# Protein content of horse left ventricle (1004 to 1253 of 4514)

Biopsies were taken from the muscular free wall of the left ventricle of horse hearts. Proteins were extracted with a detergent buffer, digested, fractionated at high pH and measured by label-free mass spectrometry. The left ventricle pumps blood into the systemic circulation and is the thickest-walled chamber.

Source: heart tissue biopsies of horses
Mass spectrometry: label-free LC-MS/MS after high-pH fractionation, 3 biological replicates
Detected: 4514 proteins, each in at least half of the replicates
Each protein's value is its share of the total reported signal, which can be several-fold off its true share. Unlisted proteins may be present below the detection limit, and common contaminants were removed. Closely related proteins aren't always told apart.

rank	symbol	protein_id	name	amount (ppm)	seen_in
1004	ACTR2	ENSECAP00000007132	ARP2 actin-related protein 2 homolog (yeast)	120	3/3
1005	PSMB6	ENSECAP00000013937	proteasome (prosome, macropain) subunit, beta type, 6	120	3/3
1006	DHTKD1	ENSECAP00000007476	dehydrogenase E1 and transketolase domain containing 1	120	3/3
1007	PSMB3	ENSECAP00000001101	proteasome (prosome, macropain) subunit, beta type, 3	120	3/3
1008	G3BP1	ENSECAP00000003646	GTPase activating protein (SH3 domain) binding protein 1	120	3/3
1009	PPP5C	ENSECAP00000006923	protein phosphatase 5, catalytic subunit	120	3/3
1010	SURF1	ENSECAP00000011246	surfeit 1	120	3/3
1011	CKAP5	ENSECAP00000014342	cytoskeleton associated protein 5	120	3/3
1012	PSMD14	ENSECAP00000017708	proteasome (prosome, macropain) 26S subunit, non-ATPase, 14	120	3/3
1013	XPNPEP1	ENSECAP00000020397	X-prolyl aminopeptidase (aminopeptidase P) 1, soluble	110	3/3
1014	MFF	ENSECAP00000003692	mitochondrial fission factor	110	3/3
1015	MAP2K1	ENSECAP00000008990	mitogen-activated protein kinase kinase 1	110	3/3
1016	PGP	ENSECAP00000007856	phosphoglycolate phosphatase	110	3/3
1017	MMAB	ENSECAP00000000509	methylmalonic aciduria (cobalamin deficiency) cblB type	110	3/3
1018	CSDE1	ENSECAP00000018826	cold shock domain containing E1, RNA-binding	110	3/3
1019	PTGIS	ENSECAP00000014312	prostaglandin I2 (prostacyclin) synthase	110	3/3
1020	ARPC2	ENSECAP00000009522	actin related protein 2/3 complex, subunit 2, 34kDa	110	3/3
1021	QARS	ENSECAP00000002874	glutaminyl-tRNA synthetase	110	3/3
1022	ASPH	ENSECAP00000018926	aspartate beta-hydroxylase	110	3/3
1023	ENSECAG00000017638	ENSECAP00000015448	Uncharacterized protein	110	3/3
1024	ATP6V1A	ENSECAP00000019205	ATPase, H+ transporting, lysosomal 70kDa, V1 subunit A	110	3/3
1025	PSMD3	ENSECAP00000008838	proteasome (prosome, macropain) 26S subunit, non-ATPase, 3	110	3/3
1026	EIF4B	ENSECAP00000021740	eukaryotic translation initiation factor 4B	110	3/3
1027	RABGGTA	ENSECAP00000006027	Rab geranylgeranyltransferase, alpha subunit	110	3/3
1028	MRPS22	ENSECAP00000011129	mitochondrial ribosomal protein S22	110	3/3
1029	ARMT1	ENSECAP00000013043	chromosome 6 open reading frame 211	110	3/3
1030	AP2B1	ENSECAP00000007479	adaptor-related protein complex 2, beta 1 subunit	110	3/3
1031	FUNDC2	ENSECAP00000022812	FUN14 domain containing 2	110	3/3
1032	SKP1	ENSECAP00000003150	Uncharacterized protein	110	3/3
1033	DDX39B	ENSECAP00000006173	DEAD (Asp-Glu-Ala-Asp) box polypeptide 39B	110	3/3
1034	AARS	ENSECAP00000007094	alanyl-tRNA synthetase	110	3/3
1035	TOMM22	ENSECAP00000008304	translocase of outer mitochondrial membrane 22 homolog (yeast)	110	3/3
1036	FSCN1	ENSECAP00000006205	fascin actin-bundling protein 1	110	3/3
1037	ESYT1	ENSECAP00000011487	extended synaptotagmin-like protein 1	110	3/3
1038	PSAP	ENSECAP00000019406	prosaposin	110	3/3
1039	CUL5	ENSECAP00000022032	cullin 5	110	3/3
1040	LRRC20	ENSECAP00000013048	leucine rich repeat containing 20	110	3/3
1041	DYNC1LI2	ENSECAP00000018035	dynein, cytoplasmic 1, light intermediate chain 2	110	3/3
1042	CYB5B	ENSECAP00000000168	cytochrome b5 type B (outer mitochondrial membrane)	110	3/3
1043	SNX3	ENSECAP00000020162	sorting nexin 3	110	3/3
1044	MAVS	ENSECAP00000022130	mitochondrial antiviral signaling protein	110	3/3
1045	RDH13	ENSECAP00000020611	retinol dehydrogenase 13 (all-trans/9-cis)	110	3/3
1046	HSD17B8	ENSECAP00000009053	hydroxysteroid (17-beta) dehydrogenase 8	110	3/3
1047	PPP1R13L	ENSECAP00000022387	protein phosphatase 1, regulatory subunit 13 like	110	3/3
1048	EIF4G2	ENSECAP00000012905	eukaryotic translation initiation factor 4 gamma, 2	110	3/3
1049	ECHDC3	ENSECAP00000012304	enoyl CoA hydratase domain containing 3	110	3/3
1050	TMEM126A	ENSECAP00000008506	transmembrane protein 126A	110	3/3
1051	HSPA12A	ENSECAP00000014057	heat shock 70kDa protein 12A	110	3/3
1052	ACAD9	ENSECAP00000004851	acyl-CoA dehydrogenase family, member 9	110	3/3
1053	PLAA	ENSECAP00000017568	phospholipase A2-activating protein	110	3/3
1054	TFRC	ENSECAP00000021947	Equus caballus transferrin receptor (p90, CD71) (TFRC), mRNA.	110	3/3
1055	ENSECAG00000019522	ENSECAP00000017062	Uncharacterized protein	110	3/3
1056	PTRHD1	ENSECAP00000015265	peptidyl-tRNA hydrolase domain containing 1	110	3/3
1057	CRYL1	ENSECAP00000004354	crystallin, lambda 1	110	3/3
1058	ENSECAG00000017645	ENSECAP00000015361	Uncharacterized protein	110	3/3
1059	ACY1	ENSECAP00000008546	Uncharacterized protein	110	3/3
1060	PGRMC1	ENSECAP00000007600	progesterone receptor membrane component 1	110	3/3
1061	PAFAH1B3	ENSECAP00000008799	platelet-activating factor acetylhydrolase 1b, catalytic subunit 3 (29kDa)	110	3/3
1062	PEPD	ENSECAP00000021307	peptidase D	110	3/3
1063	SERPINF1	ENSECAP00000019875	Equus caballus serpin peptidase inhibitor, clade F (alpha-2 antiplasmin, pigment epithelium derived factor), member 1 (SERPINF1), mRNA.	110	3/3
1064	FAH	ENSECAP00000001827	fumarylacetoacetate hydrolase (fumarylacetoacetase)	110	3/3
1065	ENSECAG00000024902	ENSECAP00000022453	Uncharacterized protein	110	3/3
1066	ACTR3	ENSECAP00000018525	Uncharacterized protein	110	3/3
1067	RAB7A	ENSECAP00000010406	RAB7A, member RAS oncogene family	110	3/3
1068	ETHE1	ENSECAP00000008805	ethylmalonic encephalopathy 1	110	3/3
1069	NUDC	ENSECAP00000018892	nudC nuclear distribution protein	110	3/3
1070	PEA15	ENSECAP00000016705	phosphoprotein enriched in astrocytes 15	110	3/3
1071	FTH1	Q8MIP0	Ferritin heavy chain	110	3/3
1072	PPP1R12A	ENSECAP00000018104	protein phosphatase 1, regulatory subunit 12A	110	3/3
1073	RPL27A	ENSECAP00000019960	ribosomal protein L27a	110	3/3
1074	PDIA4	ENSECAP00000006791	protein disulfide isomerase family A, member 4	110	3/3
1075	CAPN2	ENSECAP00000010724	calpain 2, (m/II) large subunit	110	3/3
1076	SERPINB1	ENSECAP00000008115	Leukocyte elastase inhibitor	100	3/3
1077	MAP3K20	ENSECAP00000000450	Uncharacterized protein	100	3/3
1078	UBR4	ENSECAP00000022998	ubiquitin protein ligase E3 component n-recognin 4	100	3/3
1079	GJA1	ENSECAP00000003872	Gap junction protein	100	3/3
1080	CBR4	ENSECAP00000019539	carbonyl reductase 4	100	3/3
1081	MFAP4	ENSECAP00000011098	microfibrillar-associated protein 4	100	3/3
1082	SLIRP	ENSECAP00000000444	SRA stem-loop interacting RNA binding protein	100	3/3
1083	PTGES3	ENSECAP00000011047	Uncharacterized protein	100	3/3
1084	ADPRHL2	ENSECAP00000011252	ADP-ribosylhydrolase like 2	100	3/3
1085	FXR2	ENSECAP00000005622	fragile X mental retardation, autosomal homolog 2	100	3/3
1086	CLUH	ENSECAP00000014110	clustered mitochondria (cluA/CLU1) homolog	100	3/3
1087	RPS15A	ENSECAP00000016852	ribosomal protein S15a	100	3/3
1088	ENSECAG00000019873	ENSECAP00000017347	Uncharacterized protein	100	3/3
1089	PDAP1	ENSECAP00000021921	PDGFA associated protein 1	100	3/3
1090	PITPNA	ENSECAP00000014996	phosphatidylinositol transfer protein, alpha	100	3/3
1091	TACO1	ENSECAP00000012292	translational activator of mitochondrially encoded cytochrome c oxidase I	100	3/3
1092	LMAN1	ENSECAP00000018285	lectin, mannose-binding, 1	100	3/3
1093	TCAP	ENSECAP00000009651	titin-cap	100	3/3
1094	PHKB	ENSECAP00000015886	phosphorylase kinase, beta	100	3/3
1095	ADD1	ENSECAP00000011200	adducin 1 (alpha)	100	3/3
1096	DNM1	ENSECAP00000021001	dynamin 1	100	2/3
1097	ENSA	ENSECAP00000014810	endosulfine alpha	100	3/3
1098	STOML2	ENSECAP00000015477	stomatin (EPB72)-like 2	100	3/3
1099	DYNLL2	ENSECAP00000013311	dynein, light chain, LC8-type 2	100	3/3
1100	TOM1L2	ENSECAP00000017223	target of myb1-like 2 (chicken)	100	3/3
1101	H3F3B	ENSECAP00000014555	Histone H3	100	3/3
1102	HDLBP	ENSECAP00000011482	high density lipoprotein binding protein	100	3/3
1103	RPN2	ENSECAP00000016471	ribophorin II	100	3/3
1104	SAR1B	ENSECAP00000010159	GTP-binding protein SAR1b-like protein	100	3/3
1105	TANGO2	ENSECAP00000006654	transport and golgi organization 2 homolog (Drosophila)	100	3/3
1106	PPM1B	ENSECAP00000014809	protein phosphatase, Mg2+/Mn2+ dependent, 1B	100	3/3
1107	PRPS1	ENSECAP00000022267	Ribose-phosphate pyrophosphokinase 1-like protein	100	3/3
1108	MAPK12	ENSECAP00000015284	mitogen-activated protein kinase 12	100	3/3
1109	PSMC6	ENSECAP00000015659	Uncharacterized protein	100	3/3
1110	RPL22	ENSECAP00000022590	ribosomal protein L22	100	3/3
1111	CAND1	ENSECAP00000011452	cullin-associated and neddylation-dissociated 1	99	3/3
1112	LIMS1	ENSECAP00000015329	Uncharacterized protein	99	3/3
1113	TJP2	ENSECAP00000014912	tight junction protein 2	99	3/3
1114	TPPP3	ENSECAP00000005231	tubulin polymerization-promoting protein family member 3	99	3/3
1115	SH3BGRL	ENSECAP00000010333	SH3 domain binding glutamate-rich protein like	99	3/3
1116	ABCB7	ENSECAP00000000917	ATP-binding cassette, sub-family B (MDR/TAP), member 7	99	3/3
1117	DAP3	ENSECAP00000013976	28S ribosomal protein S29, mitochondrial-like protein	99	3/3
1118	PFKL	ENSECAP00000016072	phosphofructokinase, liver	98	3/3
1119	SUOX	ENSECAP00000020960	sulfite oxidase	98	3/3
1120	APMAP	ENSECAP00000012379	adipocyte plasma membrane associated protein	98	3/3
1121	VPS35	ENSECAP00000003443	vacuolar protein sorting 35 homolog (S. cerevisiae)	98	3/3
1122	SERPINF2	ENSECAP00000019322	serpin peptidase inhibitor, clade F (alpha-2 antiplasmin, pigment epithelium derived factor), member 2	98	3/3
1123	ENSECAG00000015258	ENSECAP00000012978	Uncharacterized protein	97	3/3
1124	ALDH18A1	ENSECAP00000015003	aldehyde dehydrogenase 18 family, member A1	97	3/3
1125	EIF3C	ENSECAP00000007173	Eukaryotic translation initiation factor 3 subunit C	96	3/3
1126	KLHL41	ENSECAP00000013427	kelch-like family member 41	96	3/3
1127	RPL34	ENSECAP00000017270	ribosomal protein L34	96	3/3
1128	CTTN	ENSECAP00000019317	cortactin	96	3/3
1129	HDGF	ENSECAP00000009058	hepatoma-derived growth factor	96	3/3
1130	CCDC141	ENSECAP00000005991	coiled-coil domain containing 141	96	3/3
1131	SMS	ENSECAP00000015338	spermine synthase	96	3/3
1132	MDC1	ENSECAP00000009219	mediator of DNA-damage checkpoint 1	96	3/3
1133	PSMD6	ENSECAP00000018764	proteasome (prosome, macropain) 26S subunit, non-ATPase, 6	96	3/3
1134	NSF	ENSECAP00000008826	N-ethylmaleimide-sensitive factor	96	3/3
1135	SERPINB6	ENSECAP00000013929	serpin peptidase inhibitor, clade B (ovalbumin), member 6	96	3/3
1136	ATP2B4	ENSECAP00000004686	ATPase, Ca++ transporting, plasma membrane 4	96	3/3
1137	ARPC1A	ENSECAP00000014206	actin related protein 2/3 complex, subunit 1A, 41kDa	95	3/3
1138	MRPS27	ENSECAP00000006254	mitochondrial ribosomal protein S27	95	3/3
1139	PGM3	ENSECAP00000021409	phosphoglucomutase 3	95	3/3
1140	TMEM43	ENSECAP00000004396	Uncharacterized protein	95	3/3
1141	TBRG4	ENSECAP00000016022	transforming growth factor beta regulator 4	95	3/3
1142	ADA	ENSECAP00000006637	adenosine deaminase	95	3/3
1143	LIMCH1	ENSECAP00000011255	LIM and calponin homology domains 1	94	3/3
1144	PROB1	ENSECAP00000003591	proline-rich basic protein 1	94	3/3
1145	NAP1L1	ENSECAP00000000167	nucleosome assembly protein 1-like 1	94	3/3
1146	EIF2S1	ENSECAP00000015947	Eukaryotic translation initiation factor subunit 1-like protein	94	3/3
1147	KPNA4	ENSECAP00000021165	karyopherin alpha 4 (importin alpha 3)	94	3/3
1148	GSTM4	ENSECAP00000022530	glutathione S-transferase mu 4	94	2/3
1149	RPS10	ENSECAP00000004827	ribosomal protein S10	94	3/3
1150	IQGAP2	ENSECAP00000004957	IQ motif containing GTPase activating protein 2	94	3/3
1151	PPP1R2	ENSECAP00000015718	protein phosphatase 1, regulatory (inhibitor) subunit 2	94	3/3
1152	WFS1	ENSECAP00000010945	Wolfram syndrome 1 (wolframin)	94	3/3
1153	PRKRA	ENSECAP00000021730	protein kinase, interferon-inducible double stranded RNA dependent activator	94	3/3
1154	DDB1	ENSECAP00000010678	damage-specific DNA binding protein 1, 127kDa	94	3/3
1155	MCEE	ENSECAP00000004117	methylmalonyl CoA epimerase	94	3/3
1156	DDX19A	ENSECAP00000006122	DEAD (Asp-Glu-Ala-Asp) box polypeptide 19A	93	3/3
1157	RPS18	ENSECAP00000013663	ribosomal protein S18	93	3/3
1158	ENSECAG00000006851	ENSECAP00000005065	Uncharacterized protein	93	3/3
1159	TRAK1	ENSECAP00000012641	trafficking protein, kinesin binding 1	93	3/3
1160	TFG	ENSECAP00000018137	TRK-fused gene	93	3/3
1161	CTSB	ENSECAP00000021227	Uncharacterized protein	93	3/3
1162	PRKAR2B	ENSECAP00000009806	protein kinase, cAMP-dependent, regulatory, type II, beta	93	3/3
1163	TMEM177	ENSECAP00000003727	transmembrane protein 177	93	3/3
1164	SCO1	ENSECAP00000022723	SCO1 cytochrome c oxidase assembly protein	92	3/3
1165	CMPK1	ENSECAP00000000342	cytidine monophosphate (UMP-CMP) kinase 1, cytosolic	92	3/3
1166	CACNA1C	ENSECAP00000019450	calcium channel, voltage-dependent, L type, alpha 1C subunit	92	3/3
1167	THOP1	ENSECAP00000010419	thimet oligopeptidase 1	92	3/3
1168	PFDN2	ENSECAP00000018021	prefoldin subunit 2	92	3/3
1169	LNPK	ENSECAP00000006786		91	3/3
1170	ABLIM1	ENSECAP00000021957	actin binding LIM protein 1	91	3/3
1171	SND1	ENSECAP00000010447	staphylococcal nuclease and tudor domain containing 1	91	3/3
1172	LYPLA1	ENSECAP00000014282	lysophospholipase I	91	3/3
1173	SCFD1	ENSECAP00000003971	sec1 family domain containing 1	91	3/3
1174	MYL6	ENSECAP00000016002	myosin, light chain 6, alkali, smooth muscle and non-muscle	91	3/3
1175	SCP2	ENSECAP00000016453	sterol carrier protein 2	91	3/3
1176	CCDC58	ENSECAP00000021160	coiled-coil domain containing 58	91	3/3
1177	MLYCD	ENSECAP00000020246	Uncharacterized protein	91	3/3
1178	PRKACA	ENSECAP00000014954	protein kinase, cAMP-dependent, catalytic, alpha	91	3/3
1179	TYMP	ENSECAP00000001111	thymidine phosphorylase	90	3/3
1180	ENSECAG00000013303	ENSECAP00000011002	Uncharacterized protein	90	3/3
1181	DPP3	ENSECAP00000013866	dipeptidyl-peptidase 3	90	3/3
1182	KIAA0368	ENSECAP00000018859		90	3/3
1183	EPN2	ENSECAP00000011751	epsin 2	90	3/3
1184	EIF3H	ENSECAP00000019571	Eukaryotic translation initiation factor 3 subunit H	90	3/3
1185	CHP1	ENSECAP00000017232	calcineurin-like EF-hand protein 1	90	3/3
1186	MYOC	ENSECAP00000008348	myocilin, trabecular meshwork inducible glucocorticoid response	90	3/3
1187	ENSECAG00000021789	ENSECAP00000019399	Uncharacterized protein	90	3/3
1188	PSMB7	ENSECAP00000021023	Proteasome subunit beta type	90	3/3
1189	LYRM4	ENSECAP00000022903	LYR motif containing 4	90	3/3
1190	LAMTOR3	ENSECAP00000011385	late endosomal/lysosomal adaptor, MAPK and MTOR activator 3	89	3/3
1191	GOLGB1	ENSECAP00000007604	golgin B1	89	3/3
1192	PGM5	ENSECAP00000008759	phosphoglucomutase 5	89	3/3
1193	EPB41	ENSECAP00000020379	erythrocyte membrane protein band 4.1	89	3/3
1194	IBA57	ENSECAP00000004423	IBA57, iron-sulfur cluster assembly homolog (S. cerevisiae)	89	3/3
1195	CISD2	ENSECAP00000018044	CDGSH iron sulfur domain 2	89	3/3
1196	PPIP5K2	ENSECAP00000014858	diphosphoinositol pentakisphosphate kinase 2	89	3/3
1197	NDUFA1	ENSECAP00000018326	NADH dehydrogenase (ubiquinone) 1 alpha subcomplex, 1, 7.5kDa	89	3/3
1198	RAB1B	ENSECAP00000006729	RAB1B, member RAS oncogene family	89	3/3
1199	AMBP	ENSECAP00000006616	alpha-1-microglobulin/bikunin precursor	88	3/3
1200	COL15A1	ENSECAP00000018942	collagen, type XV, alpha 1	88	3/3
1201	KLC1	ENSECAP00000013087	kinesin light chain 1	88	3/3
1202	PRKCSH	ENSECAP00000021407	protein kinase C substrate 80K-H	88	3/3
1203	COPS7A	ENSECAP00000013698	COP9 signalosome subunit 7A	88	3/3
1204	NAPA	ENSECAP00000005451	N-ethylmaleimide-sensitive factor attachment protein, alpha	88	3/3
1205	APOC2	ENSECAP00000011918	Uncharacterized protein	87	3/3
1206	TTLL12	ENSECAP00000019371	tubulin tyrosine ligase-like family, member 12	87	3/3
1207	ACACA	ENSECAP00000010805	acetyl-CoA carboxylase alpha	87	3/3
1208	TMED4	ENSECAP00000014584	transmembrane emp24 protein transport domain containing 4	87	3/3
1209	ENSECAG00000017343	ENSECAP00000015276	Uncharacterized protein	87	3/3
1210	ARCN1	ENSECAP00000017516	archain 1	87	3/3
1211	MYOT	ENSECAP00000018365	myotilin	87	3/3
1212	HNRNPM	ENSECAP00000021570	heterogeneous nuclear ribonucleoprotein M	87	3/3
1213	KHSRP	ENSECAP00000016437	KH-type splicing regulatory protein	87	3/3
1214	GRSF1	ENSECAP00000021717	G-rich RNA sequence binding factor 1	87	3/3
1215	ME1	ENSECAP00000022158	Malic enzyme	87	3/3
1216	GCSH	ENSECAP00000022869	glycine cleavage system protein H (aminomethyl carrier)	87	3/3
1217	TPP1	ENSECAP00000006230	tripeptidyl peptidase I	87	3/3
1218	MYH6	ENSECAP00000018949	Uncharacterized protein	87	3/3
1219	ENSECAG00000011843	ENSECAP00000009639	Uncharacterized protein	87	3/3
1220	"SEPT9"	ENSECAP00000018039	septin 9	86	3/3
1221	THBS4	ENSECAP00000017673	thrombospondin 4	86	3/3
1222	TIMM9	ENSECAP00000014614	translocase of inner mitochondrial membrane 9 homolog (yeast)	86	3/3
1223	G3BP2	ENSECAP00000006234	Uncharacterized protein	86	3/3
1224	DDX17	ENSECAP00000022690	DEAD (Asp-Glu-Ala-Asp) box helicase 17	86	3/3
1225	HNRNPH2	ENSECAP00000020981	heterogeneous nuclear ribonucleoprotein H2 (H)	86	3/3
1226	COPB1	ENSECAP00000019738	coatomer protein complex, subunit beta 1	85	3/3
1227	GLRX	ENSECAP00000022109	glutaredoxin (thioltransferase)	85	3/3
1228	PPID	ENSECAP00000008852	40 kDa peptidyl-prolyl cis-trans isomeras-like protein	85	3/3
1229	RIDA	ENSECAP00000002922	heat-responsive protein 12	85	3/3
1230	SRSF3	ENSECAP00000016378	serine/arginine-rich splicing factor 3	85	3/3
1231	ENSECAG00000020230	ENSECAP00000017805	Uncharacterized protein	85	3/3
1232	SPEG	ENSECAP00000000117	SPEG complex locus	85	3/3
1233	MIPEP	ENSECAP00000006416	mitochondrial intermediate peptidase	85	3/3
1234	HMGB2	ENSECAP00000008074	high mobility group box 2	85	3/3
1235	ENO2	ENSECAP00000005858	enolase 2 (gamma, neuronal)	85	3/3
1236	NEK7	ENSECAP00000014726	NIMA-related kinase 7	85	3/3
1237	GSTM3	ENSECAP00000016893	glutathione S-transferase mu 3 (brain)	85	3/3
1238	PAK2	ENSECAP00000018040	p21 protein (Cdc42/Rac)-activated kinase 2	85	3/3
1239	HEBP1	ENSECAP00000014484	heme binding protein 1	84	3/3
1240	ENPP1	ENSECAP00000011146	ectonucleotide pyrophosphatase/phosphodiesterase 1	83	3/3
1241	CD34	ENSECAP00000022541	CD34 molecule	83	3/3
1242	UACA	ENSECAP00000014211	uveal autoantigen with coiled-coil domains and ankyrin repeats	83	3/3
1243	NBAS	ENSECAP00000015006	neuroblastoma amplified sequence	83	3/3
1244	ARPC3	ENSECAP00000018000	Actin-related protein 2/3 complex subunit 3	83	3/3
1245	PKP2	ENSECAP00000011475	plakophilin 2	83	3/3
1246	ENSECAG00000001810	ENSECAP00000003057	Uncharacterized protein	83	3/3
1247	MRPS35	ENSECAP00000008829	mitochondrial ribosomal protein S35	83	3/3
1248	MRPL37	ENSECAP00000007081	mitochondrial ribosomal protein L37	83	3/3
1249	CA14	ENSECAP00000002354	carbonic anhydrase XIV	83	3/3
1250	LYPLAL1	ENSECAP00000010337	lysophospholipase-like 1	83	3/3
1251	ILF3	ENSECAP00000015714	interleukin enhancer binding factor 3, 90kDa	83	3/3
1252	RPS28	ENSECAP00000014817	ribosomal protein S28	82	3/3
1253	ERP44	ENSECAP00000014729	endoplasmic reticulum protein 44	82	3/3